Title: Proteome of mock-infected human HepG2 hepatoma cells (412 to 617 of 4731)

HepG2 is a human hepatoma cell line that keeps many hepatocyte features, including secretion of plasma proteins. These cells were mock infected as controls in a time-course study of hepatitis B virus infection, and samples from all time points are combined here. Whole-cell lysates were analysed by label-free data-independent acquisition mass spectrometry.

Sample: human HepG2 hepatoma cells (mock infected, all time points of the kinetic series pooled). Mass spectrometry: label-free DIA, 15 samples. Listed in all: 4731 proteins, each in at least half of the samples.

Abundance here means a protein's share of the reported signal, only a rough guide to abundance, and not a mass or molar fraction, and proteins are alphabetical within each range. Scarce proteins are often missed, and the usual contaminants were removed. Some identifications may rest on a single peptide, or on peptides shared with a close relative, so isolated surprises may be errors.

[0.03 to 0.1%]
• ABHD10
• ACOT8
• ACSL1
• ACSL3
• ACTR3
• AKR7A2
• ANGPTL8
• ANPEP
• APOB
• ARL6IP5
• ARPC2
• ATIC
• ATP1B1
• ATP6V0D1
• ATP6V1E1
• CCDC58
• CDK5RAP3
• CFL1
• COX17
• DDB1
• DECR2
• DNAJC11
• DSP
• EEF2
• EFTUD2
• EMC1
• FAF2
• FAHD1
• FASN
• FLOT2
• GNB1
• GSR
• H1-0
• HM13
• HNRNPUL2
• HSDL2
• IDI1
• IGF2R
• ILF3
• ITIH2
• LAMP1
• LAMP2
• LASP1
• LGALS3BP
• LGMN
• LMNB2
• LMO7
• MAN1A1
• MARCKS
• MAVS
• MCFD2
• ME2
• MOGS
• MRPL10
• MRPL2
• MRPL24
• MRPL39
• MRPL50
• MRPL54
• MYH10
• NDUFV2
• NFRKB
• NHP2
• NPC2
• PCBP2
• PDPR
• PGAM1
• PGD
• PGK1
• PLOD3
• PPA2
• RBM14
• RBMX
• RCC1
• RPL18
• RPL31
• RPL9
• SACM1L
• SEC22B
• SF3B2
• SF3B3
• SIAE
• SLC16A3
• SLC25A11
• SND1
• SNRPA1
• SSBP1
• SSR3
• STX7
• SUB1
• SYNE1
• TALDO1
• TECR
• TMX1
• TOP1
• TPD52L2
• TPM1
• TPR
• UGGT1
• UQCRQ
• VIL1
• VKORC1
• YBX1

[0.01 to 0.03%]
• ABCD3
• ACAD11
• ACAT2
• ACTN4
• AGK
• AGXT
• AKAP1
• APEX1
• ARSL
• BCAM
• CADM1
• CAPZB
• CCT4
• CCT8
• CLEC12A
• CLEC4M
• COLGALT1
• COX4I1
• DDX5
• DERL1
• DHCR7
• DKC1
• DLAT
• DNAJC3
• EIF4A3
• EMC2
• FLNA
• FTSJ3
• G6PD
• GGCX
• GLDC
• GLRX
• GPT2
• HDHD3
• HINT2
• HNRNPDL
• HTRA2
• IDH3A
• LACTB
• MARS1
• MRPL11
• MRPL17
• MRPL9
• MRPS22
• MRPS23
• MRPS27
• MRPS31
• MTX2
• NAGA
• NCEH1
• NDUFB10
• NDUFS1
• NDUFS3
• NDUFS7
• NONO
• NOP2
• P4HA1
• PCCA
• PELP1
• PHGDH
• PRCP
• PRPF19
• PSMB6
• RAB21
• RAB5C
• RBM39
• RBM8A
• RMDN3
• RNPS1
• RPL13
• RPL15
• RPL19
• RPL35
• RPS12
• RPS16
• RPS2
• RPS25
• RPS5
• RSL1D1
• RUVBL2
• SCCPDH
• SCO1
• SERPINA1
• SFXN3
• SLC16A1
• SLC25A4
• SLC3A2
• SPCS3
• STIP1
• STOML2
• SUCLA2
• SUOX
• SYNCRIP
• TACO1
• TARDBP
• TFAM
• TIMM44
• TRA2B
• TXNRD2
• UFL1
• VAMP8
• VDAC3
• VPS26A